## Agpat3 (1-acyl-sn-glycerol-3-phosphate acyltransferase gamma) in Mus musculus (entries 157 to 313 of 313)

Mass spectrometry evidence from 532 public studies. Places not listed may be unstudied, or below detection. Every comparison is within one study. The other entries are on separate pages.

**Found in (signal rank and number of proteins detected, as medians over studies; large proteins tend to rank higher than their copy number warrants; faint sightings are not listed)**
  embryo — rank 3200 of 5700 (1 study)
  jejunum — rank 3700 of 7600 (2 studies, 3300 to 4100)
  embryonic fibroblasts — rank 3600 of 6900 (10 studies, middle half 3200 to 3900)
  BV-2 cells — rank 3900 of 8100 (1 study)
  γδT17 cells — rank 3400 of 6100 (1 study)
  large intestine — rank 3700 of 7300 (1 study)
  bone marrow-derived macrophages — rank 3500 of 6400 (4 studies, 2500 to 4000)
  cortical neurons (Mus musculus with West Nile virus) — rank 3100 of 4800 (1 study)
  cardiac outflow tract — rank 3500 of 6200 (1 study)
  LLC cells — rank 3300 of 5500 (1 study)
  C2C12 cells — rank 3800 of 7200 (1 study)
  bone marrow — rank 4000 of 7600 (2 studies, 3100 to 4800)
  pancreatic cancer cells — rank 3900 of 7100 (1 study)
  MH22a cells — rank 3700 of 6300 (1 study)
  naive CD4+ T cells — rank 3100 of 4500 (1 study)
  muscle stem cells — rank 3600 of 5900 (2 studies, 3200 to 3900)
  activated B cells — rank 4200 of 7800 (2 studies, 4000 to 4300)
  lung tumor — rank 3500 of 5500 (1 study)
  round spermatids — rank 3800 of 6100 (2 studies, 3300 to 4200)
  colon epithelial cells — rank 3700 of 5800 (2 studies, 2900 to 4600)
  B cells — rank 4100 of 6800 (2 studies, 3200 to 5000)
  LM3 cells — rank 3800 of 5800 (1 study)
  neural stem cells — rank 4100 of 6500 (2 studies, 2600 to 5500)
  ileum — rank 4100 of 6100 (1 study)
  MutuDC cells — rank 4200 of 6400 (1 study)
  embryo head — rank 4600 of 7400 (1 study)
  distal colon — rank 4200 of 6000 (1 study)
  hippocampal graft (Homo sapiens with Mus musculus) — rank 4700 of 7600 (1 study)
  NIH-3T3 cells — rank 4600 of 6800 (1 study)
  ML-1 cells — rank 4800 of 7000 (1 study)
  IMG microglial cells — rank 5800 of 8300 (1 study)

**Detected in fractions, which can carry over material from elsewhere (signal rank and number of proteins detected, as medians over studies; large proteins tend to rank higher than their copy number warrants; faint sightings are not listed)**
  retina outer nuclear layer, outer nuclear layer — rank 180 of 3200 (1 study)
  retina photoreceptor segments, photoreceptor segments — rank 230 of 3000 (1 study)
  retina, membranes — rank 250 of 2600 (2 studies, 70 to 430)
  brown adipose tissue, mitochondria — rank 290 of 2700 (2 studies, 250 to 340)
  kidney, integral membranes — rank 280 of 1700 (1 study)
  adipocytes, extracellular vesicles — rank 290 of 1800 (1 study)
  brown adipocytes, mitochondria — rank 420 of 3200 (1 study)
  heart, integral membranes — rank 260 of 1100 (1 study)
  skeletal muscle, integral membranes — rank 280 of 1100 (1 study)
  intestine, integral membranes — rank 380 of 1900 (1 study)
  lung, extracellular vesicles — rank 460 of 2600 (1 study)
  heart, membranes — rank 680 of 3800 (2 studies, 500 to 850)
  hippocampus, autophagic vesicles — rank 500 of 1800 (1 study)
  lung, integral membranes — rank 560 of 2200 (1 study)
  forebrain, integral membranes — rank 540 of 1900 (1 study)
  brain, extracellular vesicles — rank 630 of 2500 (2 studies, 360 to 900)
  gastrocnemius muscle, soluble fraction — rank 840 of 4300 (1 study)
  heart left ventricle, soluble fraction — rank 790 of 3800 (1 study)
  brain microvessels, microvascular fragments — rank 1400 of 9100 (1 study)
  brain, membranes — rank 970 of 3900 (3 studies, 970 to 980)
  heart, mitochondria — rank 880 of 3000 (1 study)
  cerebral cortex, synaptoneurosomes — rank 1500 of 8600 (1 study)
  cerebral cortex, synaptosomes — rank 1400 of 6400 (2 studies, 1100 to 1700)
  gonadal white adipocytes, culture medium — rank 1500 of 6900 (1 study)
  hippocampus, synaptosomes — rank 1500 of 6400 (2 studies, 1200 to 1800)
  liver, cytoplasm — rank 1500 of 6600 (1 study)
  brain and spinal cord, myelin — rank 1300 of 4400 (1 study)
  small intestinal epithelial cells, membranes — rank 1700 of 6400 (1 study)
  striatum, synaptosomes — rank 1900 of 7800 (1 study)
  cortical neuron soma, soma — rank 1700 of 5800 (1 study)
  bone marrow, membranes — rank 2200 of 8900 (1 study)
  cerebral cortex, cytosol — rank 2200 of 8200 (1 study)

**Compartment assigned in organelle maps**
  endoplasmic reticulum — cortical neurons, primary neurons
  endoplasmic reticulum and golgi apparatus — E14TG2a cells

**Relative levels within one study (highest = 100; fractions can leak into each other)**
  kidney 100, lung 34, spleen 14, thymus 10
  microglia 100, cultured microglia 97, BV-2 cells 10
  gonadal adipose tissue 100, brain 96, subcutaneous white adipose tissue 85, heart 77, down to small intestine 21
  dorsal spinal cord 100, paw skin 69, dorsal root ganglion 69, sciatic nerve 47
  retina 100, rod photoreceptors 98, cone photoreceptors 16
  fractions of 4T1 cells: 2800 g pellet 100, blebbisomes 79, motile vesicles 42, large extracellular vesicles 40, down to small extracellular vesicles 7

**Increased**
  Myc knockout vs control — splenic follicular B cells from mice, sorted and activated in culture with anti-IgM and IL-4 for 24 h — 1.8x (n=3)
  rapamycin vs no rapamycin, both with anti-IgM + anti-CD40 + IL-4 — primary B cells from mouse lymph nodes, activated in culture — 2.1x (n=3)
  voluntary wheel running vs sedentary, female mice at ZT16 — biceps femoris muscle of young mice — 1.6x (n=3)
  Compound 27 Elovl1 inhibitor (7 days) vs vehicle — membrane fraction of bone marrow cells from INR leukemic mice co-cultured with bone marrow endothelial cells — 2.5x (n=3)
  Zbed6 knockout vs wild type — C2C12 mouse myoblast cells — 2.1x
  CYLD-deficient vs wild-type, day 3 of reprogramming — mouse embryonic fibroblasts and early iPSC colonies during reprogramming with Yamanaka factors — 1.8x (n=3)
  CYLD-deficient vs wild-type, day 4 of reprogramming — mouse embryonic fibroblasts and early iPSC colonies during reprogramming with Yamanaka factors — 1.7x (n=3)
  Lonp1 siRNA knockdown (48 h) vs non-targeting siRNA — immortalized mouse embryonic fibroblasts — quantified only in LONP1 KD (n=3)
  72 h of epiblast-like cell induction vs untreated — mouse embryonic stem cells (E14TG2a) differentiated towards epiblast-like cells — 1.5x (n=4)
  COX10 knockout vs wild type — gastrocnemius muscle of adult male mice — 1.5x (n=3)
  96 h vs 0 h — mouse embryonic stem cell-derived gastruloids — 1.7x (n=3)
  cardiac-specific Cox10 knockout vs wild type — heart of young mice — 1.7x (n=5)
  Foxn1 overexpression vs GFP control, both in normoxia — cultured mouse keratinocytes co-cultured with dermal fibroblasts — 4.5x
  Foxn1 overexpression vs GFP control, both in hypoxia — cultured mouse keratinocytes co-cultured with dermal fibroblasts — 4.3x
  4 weeks vs 1 week of age — kidney of C57BL/6J mice — 2.2x (n=10)
  high-fat diet and L-NAME vs standard chow diet — left ventricle of adult mice — 1.7x (n=5)
  high-fat diet, L-NAME and chronic hypoxia vs standard chow diet — left ventricle of adult mice — 1.8x (n=5)
  Slc6a6 (TauT) knockout vs wild type — Lin-negative leukemia stem cells sorted from spleens of leukemic mice — 1.6x (n=5)
  DEN-induced tumor vs saline-treated liver — mitochondria isolated from liver of adult C3H/HeJ mice — 2.1x (n=8)
  DEN-induced tumor vs nontumor tissue of DEN-treated mice — mitochondria isolated from liver of adult C3H/HeJ mice — 2.6x (n=9)
  CDAHFD vs regular chow — liver of mice — 1.9x (n=6)
  high-fat diet vs chow diet, both vehicle-treated — liver tissue of adult male C57BL/6N mice on a high-fat diet vs liver tissue of adult male C57BL/6N mice on a chow diet — 1.6x (n=3)
  lanifibranor (30 mg/kg, 21 days) vs vehicle — liver of female Lal-/- (lysosomal acid lipase-deficient) mice — 2.5x (n=4)
  hepatocyte-specific Atg7 knockout vs control — cytoplasmic fraction of livers from 3-month-old C57BL/6 mice — 2.6x
  hepatocyte Atg7 knockout with p62 S351A vs control — cytoplasmic fraction of livers from 3-month-old C57BL/6 mice — 2.6x
  hepatocyte Atg7 knockout with p62 T352A vs control — cytoplasmic fraction of livers from 3-month-old C57BL/6 mice — 2x
  8F mini-oocytes (day 21) vs in vivo fully grown oocytes — oocyte-like cells (mini-oocytes) induced in culture from mouse embryonic stem cells vs fully grown oocytes collected from ovaries of mice — 1.7x (n=3)
  ERK inhibitor (24 h) vs DMSO — primary myoblasts isolated from mouse gastrocnemius muscle and expanded in culture — 4.5x (n=3)
  heat stress vs control — mouse RAW264.7 macrophage cells — 1.7x (n=3)
  high-fat diet and L-NAME vs standard chow diet — right ventricle of adult mice — 1.6x (n=4)
  high-fat diet, L-NAME and chronic hypoxia vs standard chow diet — right ventricle of adult mice — 1.6x (n=4)
  zygotene vs leptotene spermatocytes — sorted male germ cells from mouse testis — 1.8x (n=3)
  early pachytene vs zygotene spermatocytes — sorted male germ cells from mouse testis — 3.5x (n=3)
  4 weeks vs 1 week of age — spleen of C57BL/6J mice — 1.7x (n=10)
  high-fat diet vs control diet — subcutaneous white adipose tissue of adult male C57BL/6 mice — 1.8x (n=6)
  cold (5 °C) vs thermoneutral (30 °C), 3 weeks — subcutaneous white adipose tissue of male C57BL/6J mice — 3.1x (n=5)

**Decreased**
  LPS and IL-4 (24 h) vs naive — CD19+ B cells sorted from lymph nodes of adult C57BL/6 mice — 1.7x (n=3)
  anti-IgM (40 h) vs naive — B cells purified from lymph nodes of adult C57BL/6 mice — 2.2x (n=3)
  anti-IgM + anti-CD40 (40 h) vs naive — B cells purified from lymph nodes of adult C57BL/6 mice — 2.9x (n=3)
  anti-IgM + anti-CD40 + IL-4 (40 h) vs naive — B cells purified from lymph nodes of adult C57BL/6 mice — 2.2x (n=3)
  anti-IgM + IL-4 (40 h) vs naive — B cells purified from lymph nodes of adult C57BL/6 mice — 1.9x (n=3)
  Igf2 GGCT motif deletion vs wild type — C2C12 mouse myoblast cell lysates — 1.9x
  Dot1l knockout vs wild type — mouse CD8 T cells activated and expanded in culture for 8 days — 1.5x (n=4)
  SGC-0946 vs DMSO — mouse CD8 T cells activated and expanded in culture for 8 days — 1.6x (n=4)
  wild-type C. rodentium-attached cells (6 dpi) vs uninfected — EpCAM+ colonic epithelial cells sorted from distal colon of C57BL/6 mice — 1.7x (n=3)
  CRM12 C. rodentium-attached cells (6 dpi) vs uninfected — EpCAM+ colonic epithelial cells sorted from distal colon of C57BL/6 mice — 1.4x (n=3)
  Hpb infection (day 14) vs naive, in mast cell ST2 cKO mice — duodenum of adult MCPT5Cre x ST2f/f mast cell ST2 conditional knockout mice — 1.6x (n=4)
  day 3 vs day 0 of reprogramming, wild-type — mouse embryonic fibroblasts and early iPSC colonies during reprogramming with Yamanaka factors — 1.9x (n=3)
  4 weeks high-fat diet then 4 weeks chow vs 8 weeks regular chow — epididymal visceral white adipose tissue of mice — 1.9x (n=5)
  unilateral ureteral obstruction vs sham operation — kidney of adult mice — 9.4x (n=5)
  4 weeks vs 1 week of age — liver of C57BL/6J mice — 2x (n=10)
  long-acting glucagon analogue vs vehicle, chow diet — liver of mice — 2.2x (n=4)
  IL-4 vs untreated — cultured primary mouse mast cells — 2x (n=4)
  IgE and IL-4 vs untreated — cultured primary mouse mast cells — 2.2x (n=4)
  IgE and IL-33 vs untreated — cultured primary mouse mast cells — 1.6x (n=4)
  IL-4 and IL-33 vs untreated — cultured primary mouse mast cells — 2.1x (n=4)
  low arginine vs normal arginine medium, both with GCN2iB — mouse MBEC4 brain microvascular endothelial cells — 1.6x (n=3)
  Ndufs4 knockout vs non-targeting control — allograft tumors of mouse melanoma cells grown in C57BL/6 mice — 1.3x (n=4)
  RANKL vs no RANKL, both with M-CSF and arginine — preosteoclasts derived from mouse bone marrow cells cultured with M-CSF — 1.7x (n=4)
  AdipoR1 knockout vs wild type — neural retina of mice — 1.6x (n=6)
  Rho P23H/WT retinitis pigmentosa model vs wild type — retinas of adult C57BL/6J mice — 1.8x (n=8)
  rd10 retinal degeneration vs wild type, both dark-reared — retina of dark-reared C57BL/6J mice at about postnatal day 37 — 1.8x (n=4)
  rd10 retinal degeneration vs wild type — retinas of young adult C57BL/6J mice raised in the dark until P28 then in cyclic light — 5.9x (n=6)
  Pkp2 conditional knockout vs control — right ventricle of mice — 1.4x (n=5)
  homozygous R349P desmin knock-in vs wild type, type I fibers — laser-microdissected type I fibers of soleus and tibialis anterior muscle from mice — 5.6x (n=3)
  homozygous R349P desmin knock-in vs wild type, type IIa fibers — laser-microdissected type IIa fibers of soleus and tibialis anterior muscle from mice — 4.1x (n=3)
  smooth muscle-specific LRP1 knockout vs wild type — superior mesenteric artery of 14-week-old mice — 2x (n=4)

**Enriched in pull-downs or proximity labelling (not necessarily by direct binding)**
  astrocyte TurboID endfoot pull-down vs tdTomato control pull-down, both PBS-injected — streptavidin pull-downs of biotinylated proteins from isolated cortical blood vessels of adult mice with astrocyte-specific AAV expression — quantified only in TurboID PBS (n=3)
  astrocyte TurboID endfoot pull-down vs tdTomato control pull-down, both LPS-injected — streptavidin pull-downs of biotinylated proteins from isolated cortical blood vessels of adult mice with astrocyte-specific AAV expression — quantified only in TurboID LPS (n=3)

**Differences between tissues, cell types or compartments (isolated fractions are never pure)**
  MoVes vs small EVs — extracellular vesicles from mouse 4T1 breast cancer cells — 6.3x higher (n=3)
  brain capillary fraction vs whole brain lysate — Mus musculus — 1.6x higher (n=4)
  isolated brain endothelial cells vs full brain tissue — Mus musculus — 1.8x higher (n=4)
  cerebellum vs hippocampus, males — Mus musculus synaptic membranes — 2x higher (n=4)
  cerebellum vs frontal cortex — Mus musculus — 1.5x higher (n=8)
  GFP-positive interneurons vs GFP-negative cells, both sham — Mus musculus — 2.2x lower (n=6)
  cTECs vs mTECs — Mus musculus — 1.6x higher (n=3)
  RFP-positive vs reporter-negative cells — FACS-sorted cells from mouse embryonic stem cell-derived gastruloids — 4.3x higher (n=3)
  kidney vs brain — Mus musculus — 1.5x higher (n=2)
  kidney vs brain — Mus musculus — 1.3x higher (n=2)
  kidney vs liver, ZT10 — Mus musculus nuclear extract — 2.1x higher (n=3)
  left atrium vs left ventricle — heart tissue of mice — 1.5x higher (n=3)
  lung vs kidney — Mus musculus — 3.3x lower (n=3)
  pDC vs cDC1 — Mus musculus — 3x lower (n=4)
  podocytes vs endothelial cells — Mus musculus — 1.9x higher (n=5)
  type IIb vs type I fibers — myosin-heavy-chain-immunolabeled, laser-microdissected skeletal muscle fibers from soleus and tibialis anterior of wild-type mice — 210x lower (n=15)
  type IIx vs type I fibers — myosin-heavy-chain-immunolabeled, laser-microdissected skeletal muscle fibers from soleus and tibialis anterior of wild-type mice — 19x lower (n=13)